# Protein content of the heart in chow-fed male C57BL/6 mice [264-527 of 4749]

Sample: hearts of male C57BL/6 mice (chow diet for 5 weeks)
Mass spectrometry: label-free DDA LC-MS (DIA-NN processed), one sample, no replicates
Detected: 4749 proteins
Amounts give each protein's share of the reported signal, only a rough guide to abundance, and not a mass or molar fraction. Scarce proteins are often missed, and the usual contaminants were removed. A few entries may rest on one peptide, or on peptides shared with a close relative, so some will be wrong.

| symbol | name | abundance (%) |
| --- | --- | --- |
| Phb1 | Prohibitin 1 | 0.024 |
| Ndufs5 | NADH dehydrogenase [ubiquinone] iron-sulfur protein 5 | 0.024 |
| Ywhae | 14-3-3 protein epsilon | 0.023 |
| Myh9 | Myosin-9 | 0.023 |
| Ephx2 | Bifunctional epoxide hydrolase 2 | 0.023 |
| Acot1/Acot2 | Acyl-coenzyme A thioesterase 1 | 0.023 |
| Nppa | Natriuretic peptides A | 0.023 |
| Ndufb5 | NADH dehydrogenase [ubiquinone] 1 beta subcomplex subunit 5, mitochondrial | 0.023 |
| Mif | Macrophage migration inhibitory factor | 0.022 |
| Dbi | Acyl-CoA-binding protein | 0.022 |
| Lamc1 | Laminin subunit gamma-1 | 0.022 |
| Glo1 | Lactoylglutathione lyase | 0.022 |
| Tagln | Transgelin | 0.022 |
| H4c1 | Histone H4 | 0.021 |
| Sepsecs | O-phosphoseryl-tRNA(Sec) selenium transferase | 0.021 |
| Dhrs4 | Dehydrogenase/reductase SDR family member 4 | 0.021 |
| Sptb | Spectrin beta chain, erythrocytic | 0.021 |
| Hsdl2 | Hydroxysteroid dehydrogenase-like protein 2 | 0.021 |
| Fabp5 | Fatty acid-binding protein 5 | 0.021 |
| Rplp2 | Large ribosomal subunit protein P2 | 0.021 |
| Apoa2 | Apolipoprotein A-II | 0.021 |
| Hsd17b10 | 3-hydroxyacyl-CoA dehydrogenase type-2 | 0.021 |
| C3 | Complement C3 | 0.021 |
| Scp2 | Sterol carrier protein 2 | 0.02 |
| Mtatp8 | ATP synthase F(0) complex subunit 8 | 0.02 |
| Ndufa12 | NADH dehydrogenase [ubiquinone] 1 alpha subcomplex subunit 12 | 0.02 |
| Acly | ATP-citrate synthase | 0.02 |
| Ndufa2 | NADH dehydrogenase [ubiquinone] 1 alpha subcomplex subunit 2 | 0.02 |
| Pln | Phospholamban | 0.02 |
| Adprhl1 | Inactive ADP-ribosyltransferase ARH2 | 0.02 |
| Canx | Calnexin | 0.02 |
| Fgb | Fibrinogen beta chain | 0.019 |
| Ctsd | Cathepsin D | 0.019 |
| Plin4 | Perilipin-4 | 0.019 |
| Actn1/Actn4/Actn2/… | Alpha-actinin-1 | 0.019 |
| Ank1 | Ankyrin-1 | 0.019 |
| Calr | Calreticulin | 0.018 |
| Kng1 | Kininogen-1 | 0.018 |
| Fgg | Fibrinogen gamma chain | 0.018 |
| Ca1 | Carbonic anhydrase 1 | 0.018 |
| Calm2/Calm1/Calm3 | Calmodulin-2 | 0.018 |
| Gc | Vitamin D-binding protein | 0.017 |
| Kgd4 | Alpha-ketoglutarate dehydrogenase component 4 | 0.017 |
| Ndufb9 | NADH dehydrogenase [ubiquinone] 1 beta subcomplex subunit 9 | 0.017 |
| Ndufs7 | NADH dehydrogenase [ubiquinone] iron-sulfur protein 7, mitochondrial | 0.017 |
| Iars2 | Isoleucine--tRNA ligase, mitochondrial | 0.017 |
| P4hb | Protein disulfide-isomerase | 0.017 |
| Serpina1d | Alpha-1-antitrypsin 1-4 | 0.017 |
| Ehd2 | EH domain-containing protein 2 | 0.017 |
| Glud1 | Glutamate dehydrogenase 1, mitochondrial | 0.017 |
| Ndufb11 | NADH dehydrogenase [ubiquinone] 1 beta subcomplex subunit 11, mitochondrial | 0.017 |
| Atp5mf | ATP synthase F(0) complex subunit f, mitochondrial | 0.017 |
| Cat | Catalase | 0.017 |
| Eif5a2/Eif5a | Eukaryotic translation initiation factor 5A-2 | 0.017 |
| Stip1 | Stress-induced-phosphoprotein 1 | 0.016 |
| Hsp90b1 | Endoplasmin | 0.016 |
| C1qbp | Complement component 1 Q subcomponent-binding protein, mitochondrial | 0.016 |
| Hint2 | Adenosine 5'-monophosphoramidase HINT2 | 0.016 |
| Dag1 | Dystroglycan 1 | 0.016 |
| Ndufa5 | NADH dehydrogenase [ubiquinone] 1 alpha subcomplex subunit 5 | 0.016 |
| Tuba3a/Tuba1b/Tuba4a/… | Tubulin alpha-3 chain | 0.016 |
| Serpinc1 | Antithrombin-III | 0.016 |
| Acad10 | Acyl-CoA dehydrogenase family member 10 | 0.016 |
| Cox7a1 | Cytochrome c oxidase subunit 7A1, mitochondrial | 0.016 |
| Uba1 | Ubiquitin-like modifier-activating enzyme 1 | 0.016 |
| Flnc | Filamin-C | 0.016 |
| S100a1 | Protein S100-A1 | 0.016 |
| Gstk1 | Glutathione S-transferase kappa 1 | 0.016 |
| Sdhc | Succinate dehydrogenase cytochrome b560 subunit, mitochondrial | 0.015 |
| Hspa2/Hspa8 | Heat shock-related 70 kDa protein 2 | 0.015 |
| Adk | Adenosine kinase | 0.015 |
| Ndufa6 | NADH dehydrogenase [ubiquinone] 1 alpha subcomplex subunit 6 | 0.015 |
| Atp5mk | ATP synthase F(0) complex subunit k, mitochondrial | 0.015 |
| Atox1 | Copper transport protein ATOX1 | 0.015 |
| Idh1 | Isocitrate dehydrogenase [NADP] cytoplasmic | 0.015 |
| Map4 | Microtubule-associated protein 4 | 0.015 |
| Suclg2 | Succinate--CoA ligase [GDP-forming] subunit beta, mitochondrial | 0.015 |
| Pfn1 | Profilin-1 | 0.015 |
| Tkt | Transketolase | 0.015 |
| Pccb | Propionyl-CoA carboxylase beta chain, mitochondrial | 0.015 |
| Ahsg | Alpha-2-HS-glycoprotein | 0.015 |
| Ckb | Creatine kinase B-type | 0.014 |
| Ywhah/Ywhae/Ywhab/… | 14-3-3 protein eta | 0.014 |
| Timm13 | Mitochondrial import inner membrane translocase subunit Tim13 | 0.014 |
| Vwa8 | von Willebrand factor A domain-containing protein 8 | 0.014 |
| Spr | Sepiapterin reductase | 0.014 |
| Ppp2r1a | Serine/threonine-protein phosphatase 2A 65 kDa regulatory subunit A alpha isoform | 0.014 |
| Clybl | Citramalyl-CoA lyase, mitochondrial | 0.014 |
| Tubb4a/Tubb4b | Tubulin beta-4A chain | 0.014 |
| Msn | Moesin | 0.014 |
| Cltc | Clathrin heavy chain 1 | 0.014 |
| Oat | Ornithine aminotransferase, mitochondrial | 0.014 |
| Eci2 | Enoyl-CoA delta isomerase 2 | 0.013 |
| Dpysl2 | Dihydropyrimidinase-related protein 2 | 0.013 |
| Ppif | Peptidyl-prolyl cis-trans isomerase F, mitochondrial | 0.013 |
| Coq8a | Atypical kinase COQ8A, mitochondrial | 0.013 |
| Gstp2/Gstp1 | Glutathione S-transferase P 2 | 0.013 |
| Msrb2 | Methionine-R-sulfoxide reductase B2, mitochondrial | 0.013 |
| Tpm4 | Tropomyosin alpha-4 chain | 0.013 |
| Ube2n | Ubiquitin-conjugating enzyme E2 N | 0.013 |
| Ndufb6 | NADH dehydrogenase [ubiquinone] 1 beta subcomplex subunit 6 | 0.013 |
| Dbt | Lipoamide acyltransferase component of branched-chain alpha-keto acid dehydrogenase complex, mitochondrial | 0.013 |
| Hnrnpk | Heterogeneous nuclear ribonucleoprotein K | 0.013 |
| Ndufb3 | NADH dehydrogenase [ubiquinone] 1 beta subcomplex subunit 3 | 0.013 |
| Opa1 | Dynamin-like GTPase OPA1, mitochondrial | 0.013 |
| Atp2a3/Atp2a2 | Sarcoplasmic/endoplasmic reticulum calcium ATPase 3 | 0.013 |
| Nexn | Nexilin | 0.012 |
| Acyp2 | Acylphosphatase-2 | 0.012 |
| Hspg2 | Basement membrane-specific heparan sulfate proteoglycan core protein | 0.012 |
| Ugp2 | UTP--glucose-1-phosphate uridylyltransferase | 0.012 |
| Hibadh | 3-hydroxyisobutyrate dehydrogenase, mitochondrial | 0.012 |
| Cbr2 | Carbonyl reductase [NADPH] 2 | 0.012 |
| Rnh1 | Ribonuclease inhibitor | 0.012 |
| Myh11/Myh10/Myh6 | Myosin-11 | 0.012 |
| Itgb1 | Integrin beta-1 | 0.012 |
| Ak2 | Adenylate kinase 2, mitochondrial | 0.012 |
| Pc | Pyruvate carboxylase, mitochondrial | 0.012 |
| Cox6a2 | Cytochrome c oxidase subunit 6A2, mitochondrial | 0.012 |
| Wdr1 | WD repeat-containing protein 1 | 0.012 |
| Ndufb4 | NADH dehydrogenase [ubiquinone] 1 beta subcomplex subunit 4 | 0.012 |
| Lonp1 | Lon protease homolog, mitochondrial | 0.011 |
| Ces1c | Carboxylesterase 1C | 0.011 |
| Fam162a | Protein FAM162A | 0.011 |
| Ywhag | 14-3-3 protein gamma | 0.011 |
| Blvrb | Flavin reductase (NADPH) | 0.011 |
| Sorbs2 | Sorbin and SH3 domain-containing protein 2 | 0.011 |
| Mccc1 | Methylcrotonoyl-CoA carboxylase subunit alpha, mitochondrial | 0.011 |
| Gsta4 | Glutathione S-transferase A4 | 0.01 |
| Slc25a12 | Electrogenic aspartate/glutamate antiporter SLC25A12, mitochondrial | 0.01 |
| Cisd1 | CDGSH iron-sulfur domain-containing protein 1 | 0.01 |
| Nid1 | Nidogen-1 | 0.01 |
| Mccc2 | Methylcrotonoyl-CoA carboxylase beta chain, mitochondrial | 0.01 |
| Adss1 | Adenylosuccinate synthetase isozyme 1 | 0.01 |
| Cox7a2 | Cytochrome c oxidase subunit 7A2, mitochondrial | 0.01 |
| Bdh1 | D-beta-hydroxybutyrate dehydrogenase, mitochondrial | 0.01 |
| Tubb6/Tubb2a/Tubb3/… | Tubulin beta-6 chain | 0.01 |
| Acad9 | Complex I assembly factor ACAD9, mitochondrial | 0.01 |
| Apoe | Apolipoprotein E | 0.01 |
| Mpc2 | Mitochondrial pyruvate carrier 2 | 0.0099 |
| Bpgm | Bisphosphoglycerate mutase | 0.0099 |
| H1-2 | Histone H1.2 | 0.0099 |
| Eef1d | Elongation factor 1-delta | 0.0099 |
| Ndufb2 | NADH dehydrogenase [ubiquinone] 1 beta subcomplex subunit 2, mitochondrial | 0.0096 |
| H1-3/H1-2 | Histone H1.3 | 0.0095 |
| Plin3 | Perilipin-3 | 0.0094 |
| Fkbp3 | Peptidyl-prolyl cis-trans isomerase FKBP3 | 0.0094 |
| Pgm5 | Phosphoglucomutase-like protein 5 | 0.0093 |
| Rdx/Ezr/Msn | Radixin | 0.0093 |
| Letm1 | Mitochondrial proton/calcium exchanger protein | 0.0092 |
| Ywhaz | 14-3-3 protein zeta/delta | 0.0092 |
| Ppa2 | Inorganic pyrophosphatase 2, mitochondrial | 0.0092 |
| Aifm1 | Apoptosis-inducing factor 1, mitochondrial | 0.0092 |
| Grpel1 | GrpE protein homolog 1, mitochondrial | 0.0091 |
| Anxa2 | Annexin A2 | 0.0091 |
| Slc25a20 | Mitochondrial carnitine/acylcarnitine carrier protein | 0.0091 |
| Slmap | Sarcolemmal membrane-associated protein | 0.009 |
| Dglucy | D-glutamate cyclase, mitochondrial | 0.009 |
| Jph2 | Junctophilin-2 | 0.009 |
| Lamb1 | Laminin subunit beta-1 | 0.009 |
| Clu | Clusterin | 0.0089 |
| Fkbp1a | Peptidyl-prolyl cis-trans isomerase FKBP1A | 0.0089 |
| Rpl31 | Large ribosomal subunit protein eL31 | 0.0089 |
| Obscn | Obscurin | 0.0087 |
| Dcn | Decorin | 0.0086 |
| Hspb7 | Heat shock protein beta-7 | 0.0086 |
| Cbr1 | Carbonyl reductase [NADPH] 1 | 0.0085 |
| Ehd4 | EH domain-containing protein 4 | 0.0084 |
| Eif5a | Eukaryotic translation initiation factor 5A-1 | 0.0082 |
| Bcat2 | Branched-chain-amino-acid aminotransferase, mitochondrial | 0.0082 |
| Serpina1e | Alpha-1-antitrypsin 1-5 | 0.0081 |
| Mpc1 | Mitochondrial pyruvate carrier 1 | 0.0081 |
| Pgls | 6-phosphogluconolactonase | 0.0081 |
| Phb2 | Prohibitin-2 | 0.0081 |
| Tuba4a | Tubulin alpha-4A chain | 0.008 |
| Cfl1 | Cofilin-1 | 0.008 |
| Sorbs1 | Sorbin and SH3 domain-containing protein 1 | 0.0079 |
| Tpt1 | Translationally-controlled tumor protein | 0.0079 |
| Pdlim1 | PDZ and LIM domain protein 1 | 0.0079 |
| Myl12b/Myl9 | Myosin regulatory light chain 12B | 0.0078 |
| Mmut | Methylmalonyl-CoA mutase, mitochondrial | 0.0078 |
| Cct8 | T-complex protein 1 subunit theta | 0.0078 |
| Atp5mg | ATP synthase F(0) complex subunit g, mitochondrial | 0.0078 |
| Plg | Plasminogen | 0.0077 |
| H1-0 | Histone H1.0 | 0.0077 |
| Timm10 | Mitochondrial import inner membrane translocase subunit Tim10 | 0.0077 |
| Maob | Amine oxidase [flavin-containing] B | 0.0076 |
| Dctn2 | Dynactin subunit 2 | 0.0076 |
| Dnm1l | Dynamin-1-like protein | 0.0074 |
| Tagln2 | Transgelin-2 | 0.0074 |
| H1-4/H1-3/H1-2/… | Histone H1.4 | 0.0074 |
| Ak4 | Adenylate kinase 4, mitochondrial | 0.0074 |
| Apoh | Beta-2-glycoprotein 1 | 0.0074 |
| Gsn | Gelsolin | 0.0073 |
| Ppp1r12b | Protein phosphatase 1 regulatory subunit 12B | 0.0072 |
| Abcb6 | ATP-binding cassette sub-family B member 6 | 0.0072 |
| Ctsb | Cathepsin B | 0.0071 |
| Tgm2 | Protein-glutamine gamma-glutamyltransferase 2 | 0.0071 |
| Gpd2 | Glycerol-3-phosphate dehydrogenase, mitochondrial | 0.0071 |
| Npepps | Puromycin-sensitive aminopeptidase | 0.0071 |
| Tubb1/Tubb6/Tubb4a/… | Tubulin beta-1 chain | 0.0071 |
| Usp5 | Ubiquitin carboxyl-terminal hydrolase 5 | 0.007 |
| Ethe1 | Persulfide dioxygenase ETHE1, mitochondrial | 0.007 |
| Hspb8 | Heat shock protein beta-8 | 0.007 |
| Apoo | MICOS complex subunit Mic26 | 0.007 |
| Slc25a13 | Electrogenic aspartate/glutamate antiporter SLC25A13, mitochondrial | 0.007 |
| Serpinb6 | Serpin B6 | 0.0069 |
| Pdk2 | [Pyruvate dehydrogenase (acetyl-transferring)] kinase isozyme 2, mitochondrial | 0.0068 |
| Prdx4 | Peroxiredoxin-4 | 0.0067 |
| Hmgb1 | High mobility group protein B1 | 0.0067 |
| Gstm2 | Glutathione S-transferase Mu 2 | 0.0067 |
| Palmd | Palmdelphin | 0.0066 |
| Smyd1 | Histone-lysine N-methyltransferase Smyd1 | 0.0066 |
| Cav1 | Caveolin-1 | 0.0066 |
| Nt5c3a | Cytosolic 5'-nucleotidase 3A | 0.0066 |
| Arhgdia | Rho GDP-dissociation inhibitor 1 | 0.0065 |
| Cyb5a | Cytochrome b5 | 0.0065 |
| Ces1d | Carboxylesterase 1D | 0.0063 |
| Atp1a3/Atp1a1/Atp1a2/… | Sodium/potassium-transporting ATPase subunit alpha-3 | 0.0063 |
| Lypla1 | Acyl-protein thioesterase 1 | 0.0063 |
| Lap3 | Cytosol aminopeptidase | 0.0063 |
| Pam | Peptidyl-glycine alpha-amidating monooxygenase | 0.0062 |
| Cp | Ceruloplasmin | 0.0062 |
| Pitrm1 | Presequence protease, mitochondrial | 0.0062 |
| Ppa1 | Inorganic pyrophosphatase | 0.0061 |
| Cobll1 | Cordon-bleu protein-like 1 | 0.0061 |
| Xirp1 | Xin actin-binding repeat-containing protein 1 | 0.0061 |
| Txlnb | Beta-taxilin | 0.0061 |
| Taldo1 | Transaldolase | 0.006 |
| Fdx1 | Adrenodoxin, mitochondrial | 0.006 |
| Mtnd1 | NADH-ubiquinone oxidoreductase chain 1 | 0.006 |
| Tfam | Transcription factor A, mitochondrial | 0.006 |
| Eea1 | Early endosome antigen 1 | 0.006 |
| Pklr/Pkm | Pyruvate kinase PKLR | 0.006 |
| Cfl2 | Cofilin-2 | 0.0059 |
| Selenbp1 | Methanethiol oxidase | 0.0059 |
| Plec | Plectin | 0.0059 |
| Lmnb1 | Lamin-B1 | 0.0059 |
| Dstn | Destrin | 0.0059 |
| Clip1 | CAP-Gly domain-containing linker protein 1 | 0.0058 |
| Ube2l3 | Ubiquitin-conjugating enzyme E2 L3 | 0.0058 |
| Serpina3c/Serpina3g/Serpina3f/… | Serine protease inhibitor A3C | 0.0057 |
| Crip1 | Cysteine-rich protein 1 | 0.0056 |
| Ndufb1 | NADH dehydrogenase [ubiquinone] 1 beta subcomplex subunit 1 | 0.0056 |
| Eef1b | Elongation factor 1-beta | 0.0056 |
| Ptgr2 | Prostaglandin reductase 2 | 0.0055 |
| Cfh | Complement factor H | 0.0054 |
| Eci3/Eci2 | Enoyl-CoA delta isomerase 3, peroxisomal | 0.0054 |
| Samm50 | Sorting and assembly machinery component 50 homolog | 0.0054 |
| Ncl | Nucleolin | 0.0054 |
| Acsl6 | Long-chain-fatty-acid--CoA ligase 6 | 0.0053 |
| Nutf2 | Nuclear transport factor 2 | 0.0053 |
| Apool | MICOS complex subunit Mic27 | 0.0052 |
| Kpnb1 | Importin subunit beta-1 | 0.0052 |
| S100a6 | Protein S100-A6 | 0.0052 |
| Calu | Calumenin | 0.0051 |
| Bcl2l13 | Bcl-2-like protein 13 | 0.0051 |
| Clic4 | Chloride intracellular channel protein 4 | 0.0051 |
| Ociad1 | OCIA domain-containing protein 1 | 0.0051 |
| Pacsin2 | Protein kinase C and casein kinase substrate in neurons protein 2 | 0.0051 |
| Trdn | Triadin | 0.0051 |
| Synpo | Synaptopodin | 0.0051 |
| Afg3l2 | Mitochondrial inner membrane m-AAA protease component AFG3L2 | 0.0051 |
| Uqcr10 | Cytochrome b-c1 complex subunit 9 | 0.005 |
| Gstm4/Gstm5/Gstm2/… | Glutathione S-transferase Mu 4 | 0.005 |